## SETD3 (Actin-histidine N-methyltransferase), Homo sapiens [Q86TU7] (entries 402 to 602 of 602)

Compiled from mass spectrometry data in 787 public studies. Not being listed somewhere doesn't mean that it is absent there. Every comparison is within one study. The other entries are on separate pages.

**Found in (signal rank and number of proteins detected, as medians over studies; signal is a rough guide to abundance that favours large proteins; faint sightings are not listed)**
  RPMI-8226 cells — rank 3200 of 6200 (2 studies, 2900 to 3500)
  pericytes — rank 3300 of 6500 (1 study)
  iPSC-derived cardiomyocyte differentiation culture — rank 2700 of 4400 (1 study)
  myocardium — rank 3200 of 6000 (1 study)
  cultured adipocytes — rank 3200 of 6000 (1 study)
  colorectal adenoma — rank 3200 of 6300 (2 studies, 2900 to 3600)
  JeKo-1 cells — rank 3000 of 5500 (1 study)
  colon mucosa — rank 2900 of 4900 (1 study)
  colon — rank 2700 of 4400 (3 studies, 2500 to 3600)
  endothelial cells — rank 2700 of 4300 (1 study)
  astrocytes — rank 3100 of 5600 (1 study)
  bone marrow plasma cells — rank 3200 of 5900 (1 study)
  U251 cells — rank 3400 of 6600 (2 studies, 3200 to 3600)
  hESC-derived organoids — rank 3500 of 7200 (1 study)
  dermal fibroblasts — rank 3200 of 5700 (6 studies, 1600 to 3700)
  LP-1 cells — rank 3800 of 8100 (1 study)
  intestinal epithelial cell monolayers — rank 3100 of 5500 (1 study)
  right atrium — rank 3000 of 5200 (2 studies, 2900 to 3200)
  MDA-MB-415 cells — rank 2700 of 4000 (1 study)
  liver metastasis — rank 3500 of 7000 (1 study)
  colon goblet cells — rank 3500 of 6800 (1 study)
  bone marrow mesenchymal stromal cells — rank 3200 of 5800 (1 study)
  exocrine pancreas — rank 3500 of 6700 (1 study)
  intestinal organoid monolayers (Homo sapiens with microbial community) — rank 3400 of 6300 (1 study)
  N/TERT keratinocytes — rank 2900 of 4700 (1 study)
  articular chondrocytes — rank 3600 of 7200 (1 study)
  cardiac organoids — rank 3400 of 6600 (1 study)
  pancreatic islets — rank 3500 of 6900 (1 study)
  peripheral blood AML blasts — rank 3100 of 5500 (1 study)
  K562 cells — rank 3500 of 6900 (16 studies, middle half 2400 to 3800)
  CD4+ CAR-T cells — rank 3000 of 5100 (1 study)
  nasal epithelium ALI culture (Homo sapiens with Severe acute respiratory syndrome coronavirus 2) — rank 2800 of 4300 (1 study)
  SK-MEL-2 cells — rank 3500 of 6600 (1 study)
  nasal epithelium ALI culture — rank 2800 of 4300 (1 study)
  HEK293A cells — rank 2800 of 4400 (1 study)
  AC16 cells — rank 3400 of 6500 (2 studies, 3100 to 3800)
  MelJuSo cells — rank 3500 of 6700 (1 study)
  NBL-S cells — rank 2700 of 3900 (1 study)
  intermediate monocytes — rank 2800 of 4100 (1 study)
  astrocytes (Homo sapiens with Severe acute respiratory syndrome coronavirus 2) — rank 3200 of 5600 (1 study)
  OVCAR-3 cells — rank 4000 of 8700 (2 studies, 3800 to 4300)
  HEK293T cells (Homo sapiens with Severe acute respiratory syndrome coronavirus 2) — rank 3200 of 5200 (1 study)
  BLM cells — rank 3800 of 7700 (1 study)
  iPSC-derived myoblasts — rank 3300 of 5700 (1 study)
  pericytes (Homo sapiens with Human immunodeficiency virus 1 with Severe acute respiratory syndrome coronavirus 2) — rank 3500 of 6500 (1 study)
  keratinocytes — rank 2800 of 4200 (3 studies, 1900 to 3300)
  MM.1S cells — rank 3600 of 6900 (4 studies, 2300 to 4500)
  colorectal tumor — rank 3400 of 6100 (3 studies, 2500 to 4400)
  SK-MEL-239 cells — rank 3000 of 4700 (1 study)
  SK-N-BE(2)-C cells — rank 3000 of 4700 (1 study)
  memory T cells — rank 3300 of 5500 (1 study)
  breast — rank 3600 of 6600 (2 studies, 3100 to 4100)
  medulloblastoma — rank 3900 of 7700 (2 studies, 3400 to 4400)
  T-ALL cells — rank 3900 of 7500 (1 study)
  HSMM-C3 cells — rank 2900 of 4100 (1 study)
  valve interstitial cells — rank 3900 of 7600 (1 study)
  perirhinal cortex — rank 3100 of 4900 (1 study)
  skin — rank 3100 of 4700 (3 studies, 2200 to 3700)
  AML blasts — rank 3400 of 5800 (2 studies, 3100 to 3700)
  JHOC-5 cells — rank 3700 of 6900 (2 studies, 3300 to 4200)
  tumor pericytes — rank 3400 of 5600 (1 study)
  RCC4 cells — rank 3600 of 6300 (1 study)
  H460 cells — rank 3700 of 6500 (1 study)
  soleus muscle — rank 3100 of 4700 (2 studies, 2200 to 4000)
  astrocytes (Homo sapiens with Human immunodeficiency virus 1 with Severe acute respiratory syndrome coronavirus 2) — rank 3400 of 5600 (1 study)
  hepatocytes — rank 3000 of 4500 (1 study)
  patient-derived tumoroids — rank 3700 of 6600 (1 study)
  pericytes (Homo sapiens with Severe acute respiratory syndrome coronavirus 2) — rank 3700 of 6500 (1 study)
  liver spheroids — rank 3500 of 5900 (1 study)
  LX-2 cells — rank 3900 of 7300 (2 studies, 3400 to 4400)
  adrenal gland — rank 3800 of 6900 (2 studies, 3400 to 4300)
  A375R cells — rank 3500 of 5600 (1 study)
  hippocampus — rank 3400 of 5300 (1 study)
  NCI-H1975 cells — rank 4100 of 7900 (1 study)
  jejunal mucosa — rank 3700 of 6400 (1 study)
  entorhinal cortex — rank 3300 of 4800 (1 study)
  interventricular septum — rank 3500 of 5400 (1 study)
  liver — rank 3400 of 5300 (5 studies, 2100 to 4100)
  bronchial epithelial cells — rank 3500 of 5500 (1 study)
  breast tumor — rank 3900 of 6700 (1 study)
  hippocampal graft (Homo sapiens with Mus musculus) — rank 4200 of 7600 (1 study)
  aortic smooth muscle cells — rank 3400 of 5300 (1 study)
  transplanted colon organoids — rank 3300 of 4700 (1 study)
  synovial fibroblasts — rank 3700 of 6000 (1 study)
  melanoma — rank 4100 of 7400 (2 studies, 3400 to 4800)
  naive T cells — rank 3500 of 5400 (1 study)
  IGROV1 cells — rank 3400 of 5200 (1 study)
  hepatic stellate cells — rank 3800 of 6400 (1 study)
  HFF-1 cells (Homo sapiens with Human betaherpesvirus 5) — rank 3400 of 5100 (1 study)
  blood neutrophils — rank 3400 of 5000 (1 study)
  A431 cells — rank 4300 of 8000 (2 studies, 4100 to 4500)
  AMO-1 cells — rank 3500 of 5300 (1 study)
  SK-N-BE(2) cells — rank 4000 of 6800 (2 studies, 3900 to 4200)
  bronchial epithelial cells (Homo sapiens with Severe acute respiratory syndrome-related coronavirus) — rank 3600 of 5400 (1 study)
  neutrophils — rank 3500 of 5000 (1 study)
  Huh7 cells (Homo sapiens with MERS coronavirus) — rank 4100 of 6900 (1 study)
  granulosa cells — rank 3700 of 5700 (1 study)
  telencephalic organoids — rank 3800 of 5900 (1 study)
  CA1 region of hippocampus — rank 3600 of 5300 (1 study)
  head and neck squamous cell carcinoma tumor — rank 4800 of 9200 (1 study)
  OV231 cells — rank 4200 of 7200 (1 study)
  bronchial epithelial cells (Homo sapiens with Severe acute respiratory syndrome coronavirus 2) — rank 3700 of 5400 (1 study)
  ovarian tumor — rank 4300 of 7300 (3 studies, 3900 to 4300)
  brain organoids (Homo sapiens with Oropouche virus) — rank 3600 of 5200 (1 study)
  PEO1 cells — rank 4000 of 6300 (1 study)
  thoracic aorta — rank 4200 of 6800 (1 study)
  HUVEC-CS cells — rank 3900 of 5900 (1 study)
  SK-N-BE(2) cells (Homo sapiens with Human alphaherpesvirus 3) — rank 3800 of 5600 (1 study)
  iPSC-derived astrocytes — rank 4300 of 6900 (3 studies, 3500 to 4600)
  iPSC-derived midbrain dopaminergic neurons — rank 4600 of 6800 (2 studies, 4400 to 4700)
  N/TERT-1 keratinocytes — rank 4800 of 6900 (1 study)

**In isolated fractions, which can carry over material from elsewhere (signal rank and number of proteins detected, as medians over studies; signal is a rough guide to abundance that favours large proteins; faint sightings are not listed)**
  fibroblasts, organelles (Homo sapiens with Murine respirovirus) — rank 780 of 6700 (1 study)
  fibroblasts, organelles — rank 840 of 6700 (1 study)
  Huh7 cells, cytoplasm — rank 1500 of 5700 (1 study)
  fibroblasts, nucleus — rank 1600 of 6600 (1 study)
  fibroblasts, nucleus (Homo sapiens with Murine respirovirus) — rank 1700 of 6600 (1 study)
  fibroblasts, cytosol — rank 1700 of 6100 (1 study)
  fibroblasts, cytosol (Homo sapiens with Murine respirovirus) — rank 1800 of 5900 (1 study)

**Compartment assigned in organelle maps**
  cytosol, including cytoskeleton — HCC827 cells, NCI-H322 cells, U251 cells

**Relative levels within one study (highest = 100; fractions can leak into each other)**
  PC-3 cells 100, RERF-LC-KJ cells 8
  KG-1a cells 100, Mono-Mac-6 cells 63, KG-1 cells 61, MM6 cells 57, down to RS4;11 cells 29
  G-361 cells 100, RPMI-7951 cells 77, SH-4 cells 73, A375 cells 64, down to SK-MEL-1 cells 26
  PLC/PRF/5 cells 100, SNU-182 cells 95, HuH-6 cells 75, HuH-1 cells 70, down to Hep3B cells 47
  MCF7 cells 100, Jurkat cells 74, SK-MEL-147 cells 73, NCI-H2030 cells 70, down to K562 cells 31
  Panc 10.05 cells 100, HPAC cells 63, SW1990 cells 43, MIA PaCa-2 cells 43, down to AsPC-1 cells 31
  PLC/PRF/5 cells 100, SNU-182 cells 95, Huh-6 cells 75, HuH-1 cells 71, down to PH5CH-LTm cells 42
  NOMO-1 cells 100, MOLM-16 cells 69, K562 cells 39
  fractions of HEK293T cells: whole 100, microsomes 69, SEC61b-positive ER membrane vesicles 46
  fractions of MDA-MB-231 cells: small extracellular vesicles 100, blebbisomes 54, large extracellular vesicles 54, motile vesicles 43

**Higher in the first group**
  primary B cells isolated from human peripheral blood and cultured; EBV infection (2 days) vs uninfected: 1.3-fold (n=3)
  primary B cells isolated from human peripheral blood and cultured; EBV infection (4 days) vs uninfected: 1.8-fold (n=3)
  primary B cells isolated from human peripheral blood and cultured; EBV infection (7 days) vs uninfected: 1.7-fold (n=3)
  primary B cells isolated from human peripheral blood and cultured; EBV infection (14 days) vs uninfected: 1.5-fold (n=3)
  human Calu-3 cells; SARS-CoV-2 infection (24 h) vs mock: 1.4-fold (n=3)
  patient-derived GNS166 glioma stem cells cultured as adherent neural stem cell cultures; 5 µM FRB44 vs untreated: 1.6-fold (n=4)
  patient-derived GNS166 glioma stem cells cultured as adherent neural stem cell cultures; 5 µM FRB56 vs untreated: 1.7-fold (n=4)
  human Flp-In T-REx HEK293 cells inducibly expressing V5-FLAG-tagged GCase or empty vector; E326K GCase overexpression vs empty vector: 1.3-fold (n=2)
  human induced pluripotent stem cells 201B7 vs human dermal fibroblasts HDF1388 in culture; iPSC 201B7 vs parental dermal fibroblasts: 1.5-fold (n=3)
  human K029A melanoma cells; chronic BRAF-inhibitor resistant vs parental, both DMSO-treated: 1.4-fold (n=3)
  immortalized human KM155C25 skeletal muscle satellite cells; differentiation day 4 (96 h) vs proliferating myoblasts (day -1): 1.4-fold (n=3)
  human LNCaP prostate cancer cells grown as 3D organoids in matrix; apalutamide-resistant vs parental: 1.8-fold (n=4)
  monocyte-derived myeloid cells from healthy human blood donors; CAF-induced MDSC vs immature dendritic cells: 1.6-fold (n=3)
  primary human myotubes differentiated in culture from skeletal muscle myoblasts in serum-free medium; IGF1 supplementation vs none, day 3 of differentiation: 1.9-fold (n=4)
  primary human myotubes differentiated in culture from skeletal muscle myoblasts in serum-free medium; IGF1 supplementation vs none, day 5 of differentiation: 1.5-fold (n=4)
  primary human myotubes differentiated in culture from skeletal muscle myoblasts in serum-free medium; day 10 vs day 1 of differentiation, without IGF1: 1.5-fold (n=4)
  full-thickness skin biopsies from leg wounds of healthy older adults; 7 days after wounding vs 1 day after wounding: 1.4-fold (n=14)
  human THP-1 cells; Semliki Forest virus infection vs mock: 1.5-fold (n=4)
  human VCaP prostate cancer cells after 2 days in hormone-deprived medium; 1 nM R1881 for 28 h vs DMSO: 1.6-fold (n=3)

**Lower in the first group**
  human 1BR3-hTERT immortalized fibroblasts; 6 Gy irradiation (48 h) vs untreated, in PBRM1 knockout cells: 1.4-fold (n=2)
  10-week cortical organoids differentiated from human induced pluripotent stem cells vs human induced pluripotent stem cells (UCLiOO017-A-1 line); cortical organoids (IDMA medium) vs undifferentiated iPSCs: 1.6-fold (n=3)
  human neocortex-derived neuroepithelial stem cell cultures; 30 days of differentiation vs undifferentiated stem cells: 2.3-fold (n=3)
  conditioned medium of human DiFi colorectal cancer cells; 3D bioreactor vs 2D plate culture, supermeres: quantified only in Supermere 2D (n=3)
  embryoid bodies differentiated from human hi12 iPSCs vs human hi12 induced pluripotent stem cells; embryoid bodies vs iPSCs: 1.4-fold (n=3)
  laser-microdissected epithelial cells from human fallopian tube lesions and high-grade serous carcinoma; invasive carcinoma vs FOXJ1-negative epithelium: 1.5-fold (n=6)
  human HEK293 cells; COX6B1 knockout vs wild type: 1.6-fold (n=3)
  human HMC3 microglial cells; narciclasine (24 h) vs DMSO: 1.7-fold (n=3)
  human HMC3 microglial cells; Torin2 (24 h) vs DMSO: 2.7-fold (n=3)
  human imBMEP-A immortalized bone marrow erythroid progenitor cells; day 7 vs day 0 of differentiation: 2.9-fold (n=8)
  H9 human embryonic stem cells differentiating into induced neurons by NGN2 induction; day 6 vs day 0 of neuronal differentiation: 1.3-fold (n=2)
  H9 human embryonic stem cells differentiating into induced neurons by NGN2 induction; day 8 vs day 0 of neuronal differentiation: 1.4-fold (n=2)
  human iPSC-derived cells carrying doxycycline-inducible NGN2, cultured feeder-free; day 14 of neuronal induction vs undifferentiated iPSCs: 1.7-fold (n=3)
  human iPSC-derived cardiomyocytes; day 60 vs day 5 of maturation, wild type: 1.9-fold (n=3)
  human KOLF2.1J iPSCs differentiated into neurons in culture; day 7 of neuronal differentiation vs undifferentiated iPSCs: 1.7-fold (n=5)
  human KOLF2.1J iPSCs differentiated into neurons in culture; day 14 of neuronal differentiation vs undifferentiated iPSCs: 1.6-fold (n=5)
  human KOLF2.1J iPSCs differentiated into neurons in culture; day 21 of neuronal differentiation vs undifferentiated iPSCs: 2-fold (n=5)
  human KOLF2.1J iPSCs differentiated into neurons in culture; day 28 of neuronal differentiation vs undifferentiated iPSCs: 2.2-fold (n=5)
  human NGN3-inducible iPSC-derived neurons (NGN3m line) differentiated in culture; day 3 vs day 0 of doxycycline-induced NGN3 differentiation: 1.6-fold (n=3)
  human NGN3-inducible iPSC-derived neurons (NGN3m line) differentiated in culture; day 5 vs day 0 of doxycycline-induced NGN3 differentiation: 2.2-fold (n=3)
  human Ff-I01 iPSCs differentiated into hepatocyte-like cells in 2D culture; day 7 of differentiation vs day 0 iPSCs: 1.7-fold (n=3)
  human Ff-I01 iPSCs differentiated into hepatocyte-like cells in 2D culture; day 17 of differentiation vs day 0 iPSCs: 1.7-fold (n=2)
  human jejunal enteroids derived from adult stem cells; apical-out suspension culture vs Matrigel culture, both in differentiation medium for 6 days: 2.8-fold (n=4)
  human imatinib-resistant ImR K562 cells transduced with shRNA; LIN28A shRNA knockdown vs scrambled shRNA: 1.4-fold (n=3)
  immortalized human KM155C25 skeletal muscle satellite cells; differentiation day 1 (24 h) vs proliferating myoblasts (day -1): 1.3-fold (n=3)
  human LNCaP cells; compound T (48 h) vs DMSO: 1.6-fold (n=3)
  human PaTu-8902 pancreatic cancer cells; 500 nM brequinar (7 days) vs DMSO: 1.5-fold (n=3)
  human PaTu-8902 pancreatic cancer cells; 5 uM brequinar (7 days) vs DMSO: 1.6-fold (n=3)
  human SH-SY5Y neuroblastoma cells; differentiation for 10 days vs undifferentiated, wild type: 1.7-fold (n=3)
  human SW620 colorectal adenocarcinoma cells vs human SW480 colorectal adenocarcinoma cells; SW620 vs SW480 cells: 1.3-fold (n=3)

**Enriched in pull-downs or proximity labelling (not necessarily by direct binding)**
  streptavidin pull-downs from human cultured cells expressing BirA*-Flag fusions; PHB2-BirA*-Flag pull-down vs BirA*-Flag alone: 4.4-fold (n=3)
  pull-downs with recombinant AMP-Rlig1 from lysates of human HEK293 Rlig1-knockout cells vs pull-downs with beads alone from lysates of human HEK293 Rlig1-knockout cells; AMP-Rlig1 pull-down vs bead control, unstressed cells: quantified only in AMP-Rlig1 (n=3)
  pull-downs with recombinant K57A-Rlig1 from lysates of human HEK293 Rlig1-knockout cells vs pull-downs with beads alone from lysates of human HEK293 Rlig1-knockout cells; K57A-Rlig1 pull-down vs bead control, unstressed cells: quantified only in K57A-Rlig1 (n=3)

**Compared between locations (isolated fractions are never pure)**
  Homo sapiens A549 cells; late vs early endosomes, infected without amphotericin B: 1.7-fold lower (n=3)
  Homo sapiens; primary adipocytes vs stromal vascular fraction: 1.5-fold higher (n=7)
  Homo sapiens CD4+ T cells; nucleus vs cytosol, resting cells: 4.2-fold lower (n=3)
  Homo sapiens CD4+ T cells; membrane/organelle fraction vs cytosol, resting cells: 2.6-fold lower (n=3)
  conditioned medium of human DiFi colorectal cancer cells; supermeres vs extracellular vesicle pellet, 2D culture: 10-fold higher (n=3)
  Homo sapiens; immortalized HCMEC/D3 cells vs primary HBMVEC: 2.4-fold lower (n=3)
  Homo sapiens HEK293F cells; nuclear fraction vs cytoplasmic fraction: 4.9-fold lower (n=4)
  human HEK293T cells expressing cleavable epitope-tagged REEP5; microsomes vs cell lysate: 1.3-fold higher (n=3)
  human HEK293T cells expressing cleavable epitope-tagged SEC61b; microsomes vs cell lysate: 1.5-fold lower (n=3)
  Homo sapiens; HT-29 cells vs iPSCs: 1.6-fold higher (n=3)
  Homo sapiens; hiPS cells vs HEK293 cells, both carrying inducible KRAB-dCas9: 2.4-fold higher (n=3)
  Homo sapiens; KURAMOCHI vs CAOV3 cells: 2.6-fold lower (n=6)
  Homo sapiens; liver sinusoidal endothelial cells vs hepatocytes: 5.9-fold higher (n=3)
  extracellular vesicles from human MDA-MB-231 breast cancer cells; MoVes vs small EVs: 2.1-fold lower (n=3)

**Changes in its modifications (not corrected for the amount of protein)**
  S12 phosphorylation (Q86TU7): human BL-2 Burkitt lymphoma cells; 30 min anti-IgM stimulation vs unstimulated, both with DMSO solvent: 1.7-fold higher (n=2)
  S12 phosphorylation (Q86TU7): human BT-474 cells; 10% serum (10 min) vs untreated: 10-fold lower (n=4)
  S12 phosphorylation (Q86TU7): human ML-1 cells; 10% serum (10 min) vs untreated: 3.4-fold higher (n=4)
  S513 phosphorylation (Q86TU7): human retinal pigment epithelial cells; USP7 inhibitor (4 h) vs untreated: 1.6-fold lower (n=2)
  S585 and/or S588 phosphorylation (Q86TU7): human PANC-1 pancreatic carcinoma cells; vvDD-IL2 vaccinia virus infection vs mock: 2-fold higher (n=4)
  T14 phosphorylation (Q86TU7): human OVCAR5 ovarian cancer cells; cisplatin for 24 h vs untreated, V5-CT45 cells: quantified only in CT45 cisplatin 24h (n=4)